Title: frsA Esterase FrsA in Escherichia coli

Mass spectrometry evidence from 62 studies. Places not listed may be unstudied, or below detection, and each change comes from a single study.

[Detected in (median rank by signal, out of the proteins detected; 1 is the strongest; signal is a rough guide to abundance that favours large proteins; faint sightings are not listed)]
cultured cells (Escherichia coli with Escherichia virus T7) | rank 730 of 2700 (1 study)
cultured cells (Escherichia coli with Eggerthella lenta) | rank 570 of 1300 (1 study)
cultured cells | rank 720 of 1800 (55 studies, middle half 630 to 840)
cultured cells (Escherichia coli with Escherichia phage hildybeyeler) | rank 1000 of 2400 (1 study)
cultured cells (Escherichia coli with Piromyces finnis) | rank 870 of 1600 (1 study)
biofilm | rank 1200 of 2100 (2 studies, 1000 to 1400)

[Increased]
Escherichia coli K-12 MG1655 cells grown in Gutnick minimal medium and nitrogen-starved for 24 h; sdsR deletion vs wild type: 1.3x (n=3)
Escherichia coli K-12 MG1655 cultures in minimal medium; 0.95 mM glyphosate from start (chronic) vs vehicle control: 1.7x (n=3)
human SNU-C5 colorectal cancer cells; EPEC-1 infection (2 h) vs uninfected: 19x (n=2)
human SNU-C5 colorectal cancer cells; EPEC-2 infection (2 h) vs uninfected: 16x (n=2)
human SNU-C5 colorectal cancer cells; EPEC-1 TirAA infection (2 h) vs uninfected: 24x (n=2)

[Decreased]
Escherichia coli K-12 cells growing in LB; 90 min outgrowth vs stationary phase (0 min): quantified only in 0 min (n=2)
Escherichia coli K-12 MG1655 cells grown in Gutnick minimal medium and nitrogen-starved for 24 h; hfq deletion vs wild type: 1.5x (n=3)

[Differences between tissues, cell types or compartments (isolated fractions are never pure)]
Escherichia coli cultured cells; outer membrane vesicles vs parent whole bacteria: 9.5x higher (n=3)